**Proteins co-purifying with GFP-Eps8 lacking its bundling region versus GFP alone in mouse CAD cells**

Mouse CAD neuronal cells expressed either a GFP-tagged Eps8 variant lacking the region needed for actin bundling or cytosolic GFP alone. After 1 h in DMSO, the cells were lysed and GFP-trap beads captured the bait with its associated proteins. Eps8 normally both caps and bundles actin filaments and binds the membrane-shaping protein IRSp53.

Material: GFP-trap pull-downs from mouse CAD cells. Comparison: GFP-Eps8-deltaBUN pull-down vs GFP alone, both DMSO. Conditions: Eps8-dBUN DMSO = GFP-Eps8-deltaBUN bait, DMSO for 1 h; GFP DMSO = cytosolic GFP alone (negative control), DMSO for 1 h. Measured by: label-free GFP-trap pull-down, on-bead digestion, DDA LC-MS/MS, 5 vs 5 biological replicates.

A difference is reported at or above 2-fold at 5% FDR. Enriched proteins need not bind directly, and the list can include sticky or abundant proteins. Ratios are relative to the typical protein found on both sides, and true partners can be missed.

Of 524 proteins compared, 9 were enriched.

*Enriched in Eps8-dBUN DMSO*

| symbol | accession | description | factor |
| --- | --- | --- | --- |
| Eps8 | Q08509 | Epidermal growth factor receptor kinase substrate 8 | 350-fold |

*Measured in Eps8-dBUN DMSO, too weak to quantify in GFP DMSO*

| gene | accession | protein | replicates detected |
| --- | --- | --- | --- |
| Slc35g1 | Q8BY79 | Solute carrier family 35 member G1 | 5/5 |
| Myo1c | Q9WTI7 | Unconventional myosin-Ic | 4/5 |
| Fbxw11 | Q5SRY7 | F-box/WD repeat-containing protein 11 | 5/5 |
| Rmdn3 | Q3UJU9 | Regulator of microtubule dynamics protein 3 | 5/5 |
| Myh14 | Q6URW6 | Myosin-14 | 4/5 |
| Gsn | P13020 | Gelsolin | 4/5 |
| Tmod3 | Q9JHJ0 | Tropomodulin-3 | 4/5 |
| Ccar2 | Q8VDP4 | Cell cycle and apoptosis regulator protein 2 | 4/5 |

Few proteins besides the bait itself pass the test with this variant. These include the filament regulators gelsolin and tropomodulin-3 and the myosins Myo1c and Myh14. Non-muscle myosin II and Arp2/3 subunits do not pass the test here, though they may still bind at lower levels.